Protein-L-isoaspartate(D-aspartate) O-methyltransferase (Pcmt1), Mus musculus (entries 1 to 226 of 453)

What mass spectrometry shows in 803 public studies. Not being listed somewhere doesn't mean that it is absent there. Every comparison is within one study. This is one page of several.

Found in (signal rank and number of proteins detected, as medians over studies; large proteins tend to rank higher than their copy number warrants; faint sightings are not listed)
- rectus femoris muscle: no. 200 of 2700 (1 study)
- midbrain: no. 280 of 5100 (1 study)
- NSC-34 cells: no. 380 of 6300 (1 study)
- round spermatids: no. 380 of 6100 (2 studies, 170 to 580)
- somatosensory cortex: no. 79 of 250 (1 study)
- peripheral nerve: no. 320 of 2900 (1 study)
- reticulocytes: no. 260 of 2000 (1 study)
- gastrocnemius muscle: no. 330 of 3100 (6 studies, 220 to 580)
- oocytes and preimplantation embryos: no. 320 of 2600 (1 study)
- corpus callosum: no. 440 of 5100 (2 studies, 220 to 670)
- sciatic nerve: no. 470 of 5500 (6 studies, 340 to 1600)
- hypothalamus: no. 400 of 3900 (9 studies, middle half 320 to 550)
- striatum: no. 440 of 4700 (11 studies, middle half 330 to 610)
- frontal cortex: no. 430 of 4200 (3 studies, 250 to 430)
- NCU10K cells: no. 420 of 3600 (1 study)
- primary neurons: no. 680 of 9200 (1 study)
- sperm: no. 480 of 4200 (3 studies, 300 to 960)
- spinal cord: no. 420 of 3300 (6 studies, 260 to 1100)
- cerebellum: no. 450 of 3400 (13 studies, middle half 370 to 540)
- hippocampus: no. 490 of 4000 (48 studies, middle half 390 to 650)
- muscle-tendon junction: no. 470 of 3400 (1 study)
- right ventricle: no. 560 of 4800 (4 studies, 520 to 650)
- muscle: no. 490 of 3500 (2 studies, 460 to 510)
- Purkinje cells: no. 430 of 2600 (1 study)
- cerebral cortex: no. 550 of 4400 (16 studies, middle half 490 to 760)
- plantaris muscle: no. 140 of 300 (1 study)
- ventral tegmental area: no. 480 of 3200 (1 study)
- quadriceps muscle: no. 480 of 3100 (3 studies, 320 to 650)
- calvarial osteoblasts: no. 600 of 4800 (1 study)
- cortex: no. 440 of 2500 (5 studies, 160 to 860)
- brain: no. 590 of 4700 (44 studies, middle half 470 to 730)
- skeletal muscle: no. 490 of 3200 (17 studies, middle half 340 to 590)
- olfactory bulb: no. 530 of 3600 (3 studies, 400 to 540)
- left ventricle: no. 600 of 4700 (6 studies, 460 to 720)
- dentate gyrus: no. 540 of 3800 (2 studies, 280 to 820)
- thalamus: no. 650 of 5200 (2 studies, 570 to 720)
- prefrontal cortex: no. 680 of 5600 (4 studies, 210 to 1200)
- extensor digitorum longus muscle: no. 530 of 3400 (2 studies, 350 to 710)
- cultured hippocampal neurons: no. 630 of 4400 (1 study)
- soleus muscle: no. 560 of 3500 (8 studies, middle half 430 to 700)
- lens fiber cells: no. 470 of 2300 (1 study)
- motor cortex: no. 450 of 2100 (1 study)
- heart left ventricle: no. 540 of 2900 (5 studies, 370 to 1100)
- GT1-7 cells: no. 610 of 3700 (1 study)
- brainstem: no. 720 of 5000 (2 studies, 200 to 1200)
- hepatoma cells: no. 960 of 8600 (1 study)
- triceps brachii muscle: no. 470 of 2000 (1 study)
- mast cells: no. 850 of 6600 (1 study)
- small cell lung cancer cells: no. 800 of 5700 (1 study)
- hippocampal CA pyramidal cell layer: no. 650 of 3800 (1 study)
- pericytes: no. 760 of 5000 (1 study)
- heart infarct border zone: no. 590 of 2900 (1 study)
- neocortex: no. 800 of 5100 (1 study)
- heart: no. 660 of 3400 (35 studies, middle half 490 to 800)
- neural retina: no. 890 of 6200 (2 studies, 830 to 950)
- nucleus accumbens: no. 480 of 1700 (4 studies, 360 to 580)
- full-grown oocytes: no. 650 of 3200 (2 studies, 500 to 810)
- flexor digitorum brevis muscle: no. 470 of 1700 (1 study)
- preMegE bone marrow progenitors: no. 760 of 4200 (1 study)
- cultured microglia: no. 990 of 7000 (1 study)
- renal proximal tubule cells: no. 540 of 2000 (1 study)
- testis: no. 890 of 5500 (8 studies, middle half 830 to 1200)
- diaphragm: no. 960 of 6100 (1 study)
- Hoxb8-derived macrophages: no. 880 of 5100 (2 studies, 860 to 910)
- peritoneal mast cells: no. 850 of 4700 (1 study)
- neuroblastoma tumor: no. 1100 of 8200 (2 studies)
- LM3 cells: no. 940 of 5800 (1 study)
- alveolar macrophages: no. 790 of 4000 (1 study)
- left atrium: no. 910 of 5300 (2 studies, 580 to 1200)
- medial prefrontal cortex: no. 620 of 2400 (1 study)
- peritoneal macrophages: no. 1100 of 6800 (1 study)
- dentate gyrus granule cell layer: no. 790 of 3700 (1 study)
- circle of Willis: no. 820 of 4000 (1 study)
- right atrium: no. 1000 of 5500 (2 studies, 580 to 1400)
- aorta: no. 710 of 2800 (6 studies, 280 to 820)
- Hoxb8-derived neutrophils: no. 860 of 3900 (1 study)
- lung tumor: no. 970 of 5000 (2 studies, 890 to 1100)
- CD4+ T cells: no. 1100 of 6100 (9 studies, middle half 830 to 1400)
- lung fibroblasts: no. 1200 of 7100 (1 study)
- marginal zone B cells: no. 980 of 4900 (1 study)
- glomeruli: no. 1400 of 9700 (1 study)
- bone marrow inflammatory monocytes: no. 1100 of 6700 (1 study)
- splenic marginal zone B cells: no. 980 of 4900 (1 study)
- blood progenitor cells: no. 1300 of 8300 (1 study)
- lens: no. 790 of 3100 (2 studies, 610 to 970)
- spermatocytes: no. 1200 of 7000 (1 study)
- mini-oocytes: no. 1100 of 6000 (1 study)
- cortico-hippocampal neurons: no. 890 of 3800 (1 study)
- preCFU-E bone marrow progenitors: no. 960 of 4400 (1 study)
- bone marrow-derived macrophages (Mus musculus with Mycobacterium avium): no. 670 of 2100 (1 study)
- skin fibroblasts: no. 1100 of 5400 (1 study)
- Neuro-2a cells: no. 1100 of 5200 (4 studies, 790 to 1200)
- medial forebrain bundle: no. 560 of 1500 (1 study)
- hematopoietic progenitor cells: no. 1200 of 6600 (1 study)
- dorsal root ganglion: no. 1300 of 7900 (3 studies, 700 to 1600)
- γδT17 cells: no. 1100 of 6100 (1 study)
- epididymal white adipose tissue: no. 1000 of 4800 (5 studies, 610 to 1800)
- mixed forebrain culture: no. 850 of 3300 (1 study)
- kidney glomerulus: no. 1400 of 8800 (1 study)
- thoracic aorta: no. 1300 of 7900 (1 study)
- activated splenocytes: no. 1100 of 5000 (1 study)
- caudate putamen: no. 570 of 1500 (1 study)
- Hepa 1-6 cells: no. 1200 of 6100 (2 studies, 850 to 1500)
- microglia: no. 1200 of 6000 (9 studies, middle half 1000 to 1600)
- spleen T cells: no. 870 of 3300 (1 study)
- B16-F10 cells: no. 1300 of 7400 (1 study)
- cortical cultures (Mus musculus with Human alphaherpesvirus 1): no. 970 of 4100 (1 study)
- embryonic cerebral cortex: no. 1200 of 6200 (2 studies, 470 to 1900)
- cortical cultures: no. 990 of 4200 (1 study)
- brain endothelial cells: no. 1000 of 4300 (5 studies, 510 to 1700)
- forepaw: no. 910 of 3500 (1 study)
- KPK cells: no. 930 of 3700 (1 study)
- ventral mesencephalon: no. 590 of 1500 (1 study)
- preosteoclasts: no. 1200 of 5600 (1 study)
- thymus: no. 1400 of 7800 (3 studies, 850 to 1900)
- submandibular gland: no. 960 of 3900 (1 study)
- morula: no. 890 of 3300 (3 studies, 530 to 2500)
- BV-2 cells: no. 1200 of 6100 (4 studies, 1000 to 3000)
- metaphase II oocytes: no. 630 of 1600 (1 study)
- sublingual gland: no. 970 of 3900 (1 study)
- ovary: no. 1300 of 6900 (2 studies, 1200 to 1400)
- cerebrospinal fluid: no. 680 of 1900 (4 studies, 590 to 730)
- pancreatic islets: no. 1200 of 5700 (6 studies, 1000 to 2600)
- 3T3-L1 adipocytes: no. 860 of 3000 (1 study)
- monocytic MDSCs: no. 680 of 1900 (1 study)
- blood basophils: no. 960 of 3700 (1 study)
- hippocampal neurons: no. 1400 of 7300 (2 studies, 1200 to 1500)
- large intestine: no. 1400 of 7300 (1 study)
- bEnd.3 cells: no. 1200 of 5300 (2 studies, 1100 to 1200)
- C2C12 cells: no. 1200 of 6100 (2 studies, 1100 to 1400)
- macrophages: no. 1200 of 5500 (2 studies, 1100 to 1200)
- embryo head: no. 1400 of 7400 (1 study)
- 2-cell embryo: no. 700 of 1800 (2 studies, 660 to 740)
- middle cerebral artery: no. 540 of 1100 (1 study)
- bone marrow: no. 1300 of 6200 (3 studies, 740 to 1500)
- lung: no. 1200 of 5000 (21 studies, middle half 900 to 1500)
- immortalized bone marrow-derived macrophages: no. 1100 of 4400 (5 studies, 760 to 1800)
- tibialis anterior muscle: no. 730 of 2000 (3 studies, 250 to 750)
- Renca cells: no. 510 of 920 (1 study)
- femur: no. 1300 of 6200 (1 study)
- bone marrow pro/pre-B cells: no. 1100 of 4200 (1 study)
- cardiomyocytes: no. 670 of 1600 (4 studies, 550 to 780)
- retina: no. 1000 of 3800 (14 studies, middle half 740 to 1200)
- lung neutrophils: no. 1100 of 4000 (2 studies, 1000 to 1100)
- T cells: no. 1300 of 6100 (3 studies, 1200 to 2200)
- bone marrow neutrophils: no. 1100 of 4000 (3 studies, 1000 to 1700)
- paw skin: no. 1400 of 6900 (2 studies, 1200 to 1600)
- B cells: no. 1300 of 6000 (3 studies, 730 to 3500)
- cancer-associated fibroblasts: no. 1300 of 5500 (1 study)
- cortical neurons: no. 1200 of 5200 (8 studies, middle half 1100 to 1300)
- cortical astrocytes: no. 1400 of 6500 (1 study)
- pre-B cells: no. 950 of 3000 (2 studies, 560 to 1400)
- glomerulus: no. 1400 of 6100 (5 studies, 420 to 1900)
- Paneth cells (Mus musculus with Salmonella enterica): no. 1200 of 4600 (1 study)
- MIN6 cells: no. 1300 of 5600 (2 studies, 500 to 2100)
- gonadal white adipocytes: no. 1500 of 7600 (1 study)
- Ba/F3 cells: no. 1200 of 4900 (3 studies, 1000 to 1400)
- tendon: no. 960 of 3000 (2 studies, 650 to 1300)
- bone marrow stromal cells: no. 500 of 800 (1 study)
- 1-cell embryo: no. 800 of 2000 (2 studies, 670 to 920)
- forearm bone: no. 1400 of 6400 (1 study)
- aortic root: no. 890 of 2400 (1 study)
- gonadal adipose tissue: no. 1400 of 6400 (1 study)
- pancreas: no. 1600 of 7400 (2 studies, 830 to 2300)
- bone marrow monocytes: no. 1200 of 4100 (1 study)
- Hoxb8 progenitor cells: no. 1300 of 4800 (1 study)
- C2C12 myoblasts: no. 760 of 1700 (1 study)
- germinal vesicle oocytes: no. 1100 of 3800 (2 studies, 700 to 1500)
- intestine: no. 1400 of 6000 (4 studies, 640 to 1900)
- Paneth cells: no. 1200 of 4600 (1 study)
- spleen: no. 1500 of 6300 (12 studies, middle half 1100 to 1600)
- small mesenteric artery: no. 600 of 1100 (1 study)
- 4-cell embryo: no. 840 of 2000 (3 studies, 620 to 2300)
- pelvis: no. 1500 of 6100 (1 study)
- AML cells: no. 1400 of 5600 (1 study)
- embryonic fibroblasts: no. 1300 of 5000 (25 studies, middle half 940 to 1800)
- forebrain: no. 1300 of 4700 (2 studies, 280 to 2300)
- fibroblasts: no. 1500 of 6400 (2 studies, 1300 to 1700)
- neural stem cells: no. 1100 of 3600 (4 studies, 810 to 1800)
- TtT/GF cells: no. 840 of 2000 (1 study)
- RAW264.7 cells (Mus musculus with Streptococcus suis): no. 1000 of 2800 (1 study)
- CD8+ T cells: no. 1500 of 6500 (14 studies, middle half 1200 to 1800)
- reprogrammed hepatocytes: no. 1200 of 3800 (1 study)
- cortical neurons (Mus musculus with West Nile virus): no. 1300 of 4800 (1 study)
- peritoneal exudate cells: no. 1300 of 4700 (1 study)
- stomach: no. 1700 of 7700 (3 studies, 1400 to 2100)
- blood plasma: no. 950 of 2400 (1 study)
- brown adipose tissue: no. 1300 of 4600 (9 studies, middle half 1100 to 1500)
- spleen B cells: no. 1500 of 5900 (2 studies, 1200 to 1900)
- IMG microglial cells: no. 1800 of 7700 (2 studies, 1100 to 2400)
- adipose tissue: no. 1600 of 6500 (1 study)
- cortical thymic epithelial cells: no. 1100 of 2900 (1 study)
- orthotopic ovarian tumor: no. 620 of 930 (1 study)
- RAW264.7 cells: no. 1400 of 5100 (4 studies, 500 to 1800)
- inhibitory forebrain neurons: no. 1200 of 3800 (1 study)
- suprachiasmatic nucleus: no. 790 of 1500 (1 study)
- MII oocytes: no. 1300 of 3800 (4 studies, 320 to 2400)
- liver sinusoidal endothelial cells: no. 1700 of 6500 (1 study)
- activated B cells: no. 1800 of 7800 (2 studies, 1500 to 2200)
- back skin: no. 1300 of 3600 (1 study)
- skeletal muscle fibers: no. 900 of 1800 (1 study)
- cochlea: no. 760 of 1300 (1 study)
- muscle stem cells: no. 1600 of 5900 (2 studies, 1400 to 1900)
- 8-cell embryo: no. 1000 of 2400 (3 studies, 710 to 2500)
- pluripotent stem cells: no. 1800 of 7000 (1 study)
- MPC3 cells: no. 1100 of 2500 (1 study)
- activated T cells: no. 1000 of 2300 (1 study)
- MutuDC cells: no. 1700 of 6400 (1 study)
- BMA3.1A7 cells: no. 1600 of 5500 (1 study)
- hepatocytes: no. 1600 of 5300 (4 studies, 1100 to 3100)
- somites: no. 1900 of 7500 (1 study)
- NIH-3T3 cells: no. 1500 of 4900 (7 studies, 1000 to 1700)
- lymph node T cells: no. 1800 of 7000 (1 study)
- mammary tumor cells: no. 1200 of 2800 (2 studies, 650 to 1700)
- N9 microglia: no. 1800 of 6300 (1 study)
- aortic arch: no. 980 of 1900 (2 studies, 770 to 1200)
- bone marrow-derived macrophages: no. 1300 of 3600 (13 studies, middle half 960 to 1800)
- astrocytes: no. 1800 of 6800 (2 studies, 760 to 2900)
- lung adenocarcinoma cells: no. 1700 of 5500 (1 study)
- hematopoietic stem cells: no. 1600 of 5100 (2 studies, 930 to 2300)
- intestinal crypts: no. 1400 of 4100 (1 study)
- C2C12 myotubes: no. 1400 of 3700 (4 studies, 630 to 2000)
- spermatogonia: no. 1800 of 5900 (2 studies, 1400 to 2200)
- natural killer cells: no. 1600 of 4600 (1 study)
- immortalized macrophages: no. 1400 of 3400 (2 studies, 520 to 2200)
- naive CD4+ T cells: no. 1300 of 3100 (1 study)